Mus musculus Smim1 Small integral membrane protein 1

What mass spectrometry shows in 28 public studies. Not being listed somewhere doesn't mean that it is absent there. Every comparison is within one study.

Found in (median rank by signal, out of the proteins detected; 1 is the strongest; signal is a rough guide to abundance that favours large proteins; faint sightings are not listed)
  prostate; rank 1000 of 3100 (2 studies, 850 to 1200)
  pancreas; rank 1800 of 7400 (2 studies, 1400 to 2200)
  pancreatic islets; rank 2300 of 8500 (2 studies, 2100 to 2400)
  corpus callosum; rank 1700 of 4500 (1 study)
  kidney; rank 1700 of 3600 (6 studies, 1000 to 2600)
  microglia; rank 2600 of 7800 (2 studies, 2500 to 2700)
  sciatic nerve; rank 2700 of 5800 (2 studies, 2100 to 3200)
  calvarial osteoblasts; rank 2600 of 4800 (1 study)
  lung; rank 4000 of 9100 (3 studies, 2000 to 4200)
  brain; rank 3900 of 6900 (3 studies, 2700 to 4100)
  testis; rank 6000 of 9500 (2 studies, 4700 to 7300)

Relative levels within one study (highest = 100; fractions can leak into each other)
  kidney 100, lung 37

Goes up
  brain of C57BL/6J mice | 4 weeks vs 1 week of age | quantified only in 4 weeks (n=9)

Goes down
  kidney of adult mice | unilateral ureteral obstruction vs sham operation | 3.4x (n=5)
  liver tissue of adult male C57BL/6N mice on a high-fat diet vs liver tissue of adult male C57BL/6N mice on a chow diet | high-fat diet vs chow diet, both vehicle-treated | 2.4x (n=3)
  CD11b-positive microglia isolated from cerebrum of mice | APP NL-G-F knock-in vs wild type, 12 months old | 1.7x (n=3)
  cultured NG2-positive pericytes from mouse skin | siRNA knockdown vs negative control siRNA | 1.5x (n=3)
  sciatic nerve of 4-week-old male mice | spared nerve injury vs sham surgery, 14 days after | 2x (n=6)
  subcutaneous white adipose tissue of adult male C57BL/6 mice | high-fat diet vs control diet | 2.2x (n=6)
  visceral white adipose tissue of adult male C57BL/6 mice | high-fat diet vs control diet | 2.5x (n=6)
  visceral white adipose tissue of adult male C57BL/6 mice | high-fat diet in low responders vs control diet | 2.4x (n=6)

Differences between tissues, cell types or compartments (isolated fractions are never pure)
  Mus musculus | dorsal spinal cord vs dorsal root ganglia | 3.5x higher (n=6)
  Mus musculus | lung vs kidney | 3x lower (n=3)